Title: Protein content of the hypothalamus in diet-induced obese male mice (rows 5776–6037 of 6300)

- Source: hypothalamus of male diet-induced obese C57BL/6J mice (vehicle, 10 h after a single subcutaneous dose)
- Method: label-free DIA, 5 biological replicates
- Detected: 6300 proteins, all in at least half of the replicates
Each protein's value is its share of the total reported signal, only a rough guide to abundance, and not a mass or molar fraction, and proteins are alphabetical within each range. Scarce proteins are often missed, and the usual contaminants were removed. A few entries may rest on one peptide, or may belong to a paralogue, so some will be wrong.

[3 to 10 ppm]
symbol	accession	name
Alk	P97793	ALK tyrosine kinase receptor
Antxr1	Q9CZ52	Anthrax toxin receptor 1
Brap	Q99MP8	BRCA1-associated protein
Cpsf2	O35218	Cleavage and polyadenylation specificity factor subunit 2
Dcaf1	Q80TR8	DDB1- and CUL4-associated factor 1
Dvl1	P51141	Segment polarity protein dishevelled homolog DVL-1
Fgd4	Q91ZT5	FYVE, RhoGEF and PH domain-containing protein 4
Fhl3	Q9R059	Four and a half LIM domains protein 3
Fibcd1	A2AV25	Fibrinogen C domain-containing protein 1
Hace1	Q3U0D9	E3 ubiquitin-protein ligase HACE1
Lypd6b	Q9D7F2	Ly6/PLAUR domain-containing protein 6B
Map3k2	Q61083	Mitogen-activated protein kinase kinase kinase 2
Mctp1	E9PV86	Multiple C2 and transmembrane domain-containing protein 1
Megf9	Q8BH27	Multiple epidermal growth factor-like domains protein 9
Npc1	O35604	NPC intracellular cholesterol transporter 1
Nr3c1	P06537	Glucocorticoid receptor
Rtn4rl2	Q7M6Z0	Reticulon-4 receptor-like 2
S100a4	P07091	Protein S100-A4
Sharpin	Q91WA6	Sharpin
Smarca4	Q3TKT4	SWI/SNF-related matrix-associated actin-dependent regulator of chromatin subfamily A member 4
Sod3	O09164	Extracellular superoxide dismutase [Cu-Zn]
Stim2	P83093	Stromal interaction molecule 2
Tbc1d19	Q8VDV7	Protein Tbc1d19
Tgfb1i1	Q62219	Transforming growth factor beta-1-induced transcript 1 protein
Tmem130	Q6NXM3	Transmembrane protein 130
Tmem68	Q9D850	DGAT1/2-independent enzyme synthesizing storage lipids
Tox4	Q8BU11	TOX high mobility group box family member 4
Tspan31	Q9CQ88	Tetraspanin-31
Ttc33	Q9D6K7	Tetratricopeptide repeat protein 33
Ugt1a6	Q64435	UDP-glucuronosyltransferase 1A6
Wdr24	Q8CFJ9	GATOR2 complex protein WDR24
Xrcc6	P23475	X-ray repair cross-complementing protein 6

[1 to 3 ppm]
gene name	accession	protein name
Abcc8	B2RUS7	ATP-binding cassette, sub-family C (CFTR/MRP), member 8
Abcg4	Q91WA9	ATP-binding cassette subfamily G member 4
Accs	A2AIG8	1-aminocyclopropane-1-carboxylate synthase-like protein 1
Adgrb2	Q8CGM1	Adhesion G protein-coupled receptor B2
Ago3	Q8CJF9	Protein argonaute-3
Ahdc1	Q6PAL7	Transcription factor Gibbin
Ahsp	Q9CY02	Alpha-hemoglobin-stabilizing protein
Akap1	O08715	A-kinase anchor protein 1, mitochondrial
Akap11	E9Q777	Isoform of E9Q777, Protein Akap11
Alg9	Q8VDI9	Alpha-1,2-mannosyltransferase ALG9
Amigo2	Q80ZD9	Amphoterin-induced protein 2
Ap4e1	Q80V94	AP-4 complex subunit epsilon-1
Apc2	Q9Z1K7	Adenomatous polyposis coli protein 2
Apob	E9Q414	Apolipoprotein B-100
Arhgap33	Q80YF9	Rho GTPase-activating protein 33
Arid1b	E9Q4N7	AT-rich interactive domain-containing protein 1B
Ascc3	E9PZJ8	Activating signal cointegrator 1 complex subunit 3
Asic2	Q925H0	Acid-sensing ion channel 2
Atp6v0c	P63082	V-type proton ATPase 16 kDa proteolipid subunit c
Atrx	Q61687	Transcriptional regulator ATRX
Bicd2	Q921C5	Protein bicaudal D homolog 2
Brd4	Q9ESU6	Bromodomain-containing protein 4
Calcoco1	Q8CGU1	Calcium-binding and coiled-coil domain-containing protein 1
Cd34	Q64314	Hematopoietic progenitor cell antigen CD34
Cdc27	A2A6Q5	Cell division cycle protein 27 homolog
Cdh6	P97326	Cadherin-6
Ces1d	Q8VCT4	Carboxylesterase 1D
Cggbp1	Q8BHG9	CGG triplet repeat-binding protein 1
Cldn10	Q9Z0S6	Claudin-10
Cnih3	Q6ZWS4	Protein cornichon homolog 3
Cobl	Q5NBX1	Protein cordon-bleu
Col12a1	Q60847	Collagen alpha-1(XII) chain
Col4a6	B1AVK5	Protein Col4a6
Cox17	P56394	Cytochrome c oxidase copper chaperone
Crhbp	Q60571	Corticotropin-releasing factor-binding protein
Crocc2	F6XLV1	Ciliary rootlet coiled-coil protein 2
Ctbs	Q8R242	Di-N-acetylchitobiase
Cux1	P70403	Protein CASP
Cwc27	Q3TKY6	Spliceosome-associated protein CWC27 homolog
Cwf19l1	Q8CI33	CWF19-like protein 1
Ddx3y	Q62095	ATP-dependent RNA helicase DDX3Y
Dennd4a	E9Q8V6	Protein Dennd4a
Dennd4c	A6H8H2	DENN domain-containing protein 4C
Dixdc1	Q80Y83	Dixin
Dock5	B2RY04	Dedicator of cytokinesis protein 5
Dop1b	Q3UHQ6	Protein DOP1B
Dpy30	Q99LT0	Protein dpy-30 homolog
Dtnb	O70585	Dystrobrevin beta
Dxo	O70348	Decapping and exoribonuclease protein
Dync2li1	Q8K0T2	Cytoplasmic dynein 2 light intermediate chain 1
Elapor1	A2AFS3	Endosome/lysosome-associated apoptosis and autophagy regulator 1
Entpd5	Q9WUZ9	Ectonucleoside triphosphate diphosphohydrolase 5
Ep300	B2RWS6	Histone acetyltransferase p300
Esam	Q925F2	Endothelial cell-selective adhesion molecule
Exoc3l4	Q6DIA2	Exocyst complex component 3-like protein 4
Fam114a1	Q9D281	Protein Noxp20
Fam13c	Q9DBR2	Protein FAM13C
Fam185a	Q7TPD2	Protein FAM185A
Fam76a	Q922G2	Protein FAM76A
Fbxl4	Q8BH70	F-box/LRR-repeat protein 4
Fermt3	Q8K1B8	Fermitin family homolog 3
Fkbp9	Q9Z247	Peptidyl-prolyl cis-trans isomerase FKBP9
Fryl	F8VQ05	Protein Fryl
Fyco1	Q8VDC1	FYVE and coiled-coil domain-containing protein 1
Gab2	Q9Z1S8	GRB2-associated-binding protein 2
Gabra2	P26048	Gamma-aminobutyric acid receptor subunit alpha-2
Gabra4	Q9D6F4	Gamma-aminobutyric acid receptor subunit alpha-4
Gatad2a	Q8CHY6	Transcriptional repressor p66 alpha
Gdpd5	Q640M6	Glycerophosphodiester phosphodiesterase domain-containing protein 5
Gigyf2	Q6Y7W8	GRB10-interacting GYF protein 2
Gjc3	Q921C1	Gap junction gamma-3 protein
Gkap1	Q9JMB0	G kinase-anchoring protein 1
Glra2	Q7TNC8	Glycine receptor subunit alpha-2
Gm6537	J3QPU5	Protein Gm6537
Golph3l	Q8R088	Golgi phosphoprotein 3-like
Gpr101	Q80T62	Probable G-protein coupled receptor 101
Gprin2	D3Z1D7	Protein Gprin2
Grwd1	Q810D6	Glutamate-rich WD repeat-containing protein 1
Gtpbp3	Q923K4	5-taurinomethyluridine-[tRNA] synthase subunit GTPB3, mitochondrial
Iap	P03975	IgE-binding protein
Igfals	P70389	Insulin-like growth factor-binding protein complex acid labile subunit
Ighv7-3	P01786	Ig heavy chain V region MOPC 47A
Igkv4-57	A0A0A6YYE7	Protein Igkv4-57
Il33	Q8BVZ5	Interleukin-33
Inpp5b	Q8K337	Type II inositol 1,4,5-trisphosphate 5-phosphatase
Ints3	Q7TPD0	Integrator complex subunit 3
Itpkb	B2RXC2	Inositol 1,4,5-trisphosphate 3-kinase B
Kcnn2/Kcnn3/Kcnn1	P58390	Small conductance calcium-activated potassium channel protein 2
Kctd21	Q3URF8	BTB/POZ domain-containing protein KCTD21
Keap1	Q9Z2X8	Kelch-like ECH-associated protein 1
Klk1b11	P15946	Kallikrein 1-related peptidase b11
Klk1b8	P07628	Kallikrein 1-related peptidase b8
Lhx5/Lhx1	P61375	LIM/homeobox protein Lhx5
Lmbr1l/Lmbr1	Q9D1E5	Protein LMBR1L
Lmcd1	Q8VEE1	LIM and cysteine-rich domains protein 1
Lpcat2	Q8BYI6	Lysophosphatidylcholine acyltransferase 2
Lrch3	Q8BVU0	DISP complex protein LRCH3
Lum	P51885	Lumican
Lyst	P97412	Lysosomal-trafficking regulator
Lzts3	A2AHG0	Leucine zipper putative tumor suppressor 3
Macir	Q8VEB3	Macrophage immunometabolism regulator
Manba	Q8K2I4	Beta-mannosidase
Mast3	Q3U214	Microtubule-associated serine/threonine-protein kinase 3
Megf10	Q6DIB5	Multiple epidermal growth factor-like domains protein 10
Mepce	Q8K3A9	7SK snRNA methylphosphate capping enzyme
Mfge8	P21956	Lactadherin
Mib2	Q8R516	E3 ubiquitin-protein ligase MIB2
Mif4gd	Q3UBZ5	MIF4G domain-containing protein
Minar2	Q8C4X7	Major intrinsically disordered NOTCH2-binding receptor 1-like homolog
Mindy1	Q76LS9	Ubiquitin carboxyl-terminal hydrolase MINDY-1
Mme	Q61391	Neprilysin
Mon1a	Q6PDG8	Vacuolar fusion protein MON1 homolog A
Mrm2	Q9CPY0	rRNA methyltransferase 2, mitochondrial
Mrpl20	Q9CQL4	Large ribosomal subunit protein bL20m
Mrtfa	Q8K4J6	Myocardin-related transcription factor A
Mta1	Q8K4B0	Metastasis-associated protein MTA1
Mtcl2	E1U8D0	Microtubule cross-linking factor 2
Mtmr10	Q7TPM9	Myotubularin-related protein 10
Mtrf1l	Q8BJU9	Peptide chain release factor 1-like, mitochondrial
Mtss1l	F6S054	Isoform of Q6P9S0, MTSS1-like protein
Mup3	P04939	Major urinary protein 3
Myo1f	P70248	Unconventional myosin-If
N4bp2l1	Q3V2Q8	NEDD4-binding protein 2-like 1
Ncbp3	Q8BZR9	Nuclear cap-binding protein subunit 3
Ncoa1	P70365	Nuclear receptor coactivator 1
Ncstn	P57716	Nicastrin
Nes	Q6P5H2	Nestin
Nfic	P70255	Nuclear factor 1 C-type
Nhp2	Q9CRB2	H/ACA ribonucleoprotein complex subunit 2
Nkrf	Q8BY02	NF-kappa-B-repressing factor
Nmb	Q9CR53	Neuromedin-B
Nmnat2	Q8BNJ3	Nicotinamide/nicotinic acid mononucleotide adenylyltransferase 2
Nmnat3	Q99JR6	Nicotinamide/nicotinic acid mononucleotide adenylyltransferase 3
Nnt	Q61941	NAD(P) transhydrogenase, mitochondrial
Noct	O35710	Nocturnin
Nup50	Q9JIH2	Nuclear pore complex protein Nup50
Nyap1	Q6PFX7	Neuronal tyrosine-phosphorylated phosphoinositide-3-kinase adapter 1
Olig1	Q9JKN5	Oligodendrocyte transcription factor 1
Orai1	Q8BWG9	Calcium release-activated calcium channel protein 1
Ormdl3/Ormdl2	Q9CPZ6	ORM1-like protein 3
Oxld1	Q9CR10	Oxidoreductase-like domain-containing protein 1
P01636	P01636	Ig kappa chain V-V region MOPC 149
Pank2	Q7M753	Pantothenate kinase 2, mitochondrial
Panx1	Q9JIP4	Pannexin-1
Panx2	Q6IMP4	Pannexin-2
Parg	O88622	Poly(ADP-ribose) glycohydrolase
Pbrm1	D3Z1N4	Isoform of Q8BSQ9, Protein polybromo-1
Pcm1	Q9R0L6	Pericentriolar material 1 protein
Pdpn	Q62011	Podoplanin
Pds5a	Q6A026	Sister chromatid cohesion protein PDS5 homolog A
Pgm5	Q8BZF8	Phosphoglucomutase-like protein 5
Pklr	P53657	Pyruvate kinase PKLR
Plcd4	Q8K3R3	1-phosphatidylinositol 4,5-bisphosphate phosphodiesterase delta-4
Plekhf2	Q91WB4	Pleckstrin homology domain-containing family F member 2
Plod3	Q9R0E1	Multifunctional procollagen lysine hydroxylase and glycosyltransferase LH3
Pofut1	Q91ZW2	GDP-fucose protein O-fucosyltransferase 1
Pogz	Q8BZH4	Pogo transposable element with ZNF domain
Polr2l	P62876	DNA-directed RNA polymerases I, II, and III subunit RPABC5
Prex2	Q3LAC4	Phosphatidylinositol 3,4,5-trisphosphate-dependent Rac exchanger 2 protein
Prkaa2	Q8BRK8	5'-AMP-activated protein kinase catalytic subunit alpha-2
Prr18	Q6PAN7	Proline-rich protein 18
Psd	Q5DTT2	PH and SEC7 domain-containing protein 1
Ptpn13	Q64512	Tyrosine-protein phosphatase non-receptor type 13
Ptprc	P06800	Receptor-type tyrosine-protein phosphatase C
Ptrh2	Q8R2Y8	Peptidyl-tRNA hydrolase 2, mitochondrial
Pvr	Q8K094	Nectin-2
R3hdm1	E9Q9Q2	Protein R3hdm1
Rasip1	Q3U0S6	Ras-interacting protein 1
Rbm17	Q8JZX4	Splicing factor 45
Rbm45	Q8BHN5	RNA-binding protein 45
Rbm4b	Q8VE92	RNA-binding protein 4B
Rgs19	Q9CX84	Regulator of G-protein signaling 19
Rnf113a2	Q14B01	Protein Rnf113a2
Rnf167	Q91XF4	E3 ubiquitin-protein ligase RNF167
Rnf2	Q9CQJ4	E3 ubiquitin-protein ligase RING2
Rngtt	O55236	mRNA-capping enzyme
Rrp12	Q6P5B0	RRP12-like protein
Rsph1	Q8VIG3	Radial spoke head 1 homolog
Saraf	Q8R3Q0	Store-operated calcium entry-associated regulatory factor
Sbspon	Q3UPR9	Somatomedin-B and thrombospondin type-1 domain-containing protein
Scn7a	B1AYL1	Sodium channel protein type 7 subunit alpha
Senp8	Q9D2Z4	Sentrin-specific protease 8
Serinc5	Q8BHJ6	Serine incorporator 5
Serpina10	Q8R121	Protein Z-dependent protease inhibitor
Serping1	P97290	Plasma protease C1 inhibitor
Setd1a	E9PYH6	Histone-lysine N-methyltransferase SETD1A
Shpk	Q9D5J6	Sedoheptulokinase
Slc1a1	P51906	Excitatory amino acid transporter 3
Slc25a35	Q5SWT3	Solute carrier family 25 member 35
Slc7a2	P18581	Cationic amino acid transporter 2
Smg1	Q8BKX6	Serine/threonine-protein kinase SMG1
Snx10	Q9CWT3	Sorting nexin-10
Spata2	Q8K004	Spermatogenesis-associated protein 2
Srpk1	O70551	SRSF protein kinase 1
Ssh2	Q5SW75	Protein phosphatase Slingshot homolog 2
Stam2	O88811	Signal transducing adapter molecule 2
Stambp	Q9CQ26	STAM-binding protein
Susd5	G3UW60	Sushi domain containing 5
Sympk	Q80X82	Symplekin
Sytl5	Q80T23	Synaptotagmin-like protein 5
Szt2	A2A9C3	KICSTOR complex protein SZT2
Tceal1	Q921P9	Transcription elongation factor A protein-like 1
Tcf20	Q9EPQ8	Transcription factor 20
Tle5	P63002	TLE family member 5
Tmeff2	Q9QYM9	Tomoregulin-2
Tmem135	Q9CYV5	Transmembrane protein 135
Tnrc6b	Q8BKI2	Trinucleotide repeat-containing gene 6B protein
Tomm6	Q9CQN3	Mitochondrial import receptor subunit TOM6 homolog
Tomm7	Q9D173	Mitochondrial import receptor subunit TOM7 homolog
Tpgs1	Q99MS8	Tubulin polyglutamylase complex subunit 1
Trim66	Q924W6	Tripartite motif-containing protein 66
Trmt6	Q8CE96	tRNA (adenine(58)-N(1))-methyltransferase non-catalytic subunit TRM6
Trmt61a	Q80XC2	tRNA (adenine(58)-N(1))-methyltransferase catalytic subunit TRMT61A
Trub1	Q8C0D0	Pseudouridylate synthase TRUB1
Tspyl1	O88852	Testis-specific Y-encoded-like protein 1
Ttc39a	A2ACP1	Tetratricopeptide repeat protein 39A
Ubr5	Q80TP3	E3 ubiquitin-protein ligase UBR5
Unc80	Q8BLN6	Protein unc-80 homolog
Unk	Q8BL48	RING finger protein unkempt homolog
Usp20	Q8C6M1	Ubiquitin carboxyl-terminal hydrolase 20
Vangl2	Q91ZD4	Vang-like protein 2
Vps37a	Q8CHS8	Vacuolar protein sorting-associated protein 37A
Vps9d1	Q8C190	VPS9 domain-containing protein 1
Wac	Q924H7	WW domain-containing adapter protein with coiled-coil
Wdr17	E9Q271	Protein Wdr17
Wdsub1	Q9D0I6	WD repeat, SAM and U-box domain-containing protein 1
Yy1	Q00899	Transcriptional repressor protein YY1
Zc3h11a	Q6NZF1	Zinc finger CCCH domain-containing protein 11A
Zmat3	O54836	Zinc finger matrin-type protein 3
Znf598	Q80YR4	E3 ubiquitin-protein ligase ZNF598